Title: PE 28:0

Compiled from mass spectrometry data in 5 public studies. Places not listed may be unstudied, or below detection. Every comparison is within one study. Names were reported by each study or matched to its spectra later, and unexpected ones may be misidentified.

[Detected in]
• liver (Mus musculus): 2 studies
• eggs (Aedes albopictus): 1 study
• GSC 8-11 cells (Homo sapiens): 1 study
• brain organoids (Homo sapiens): 1 study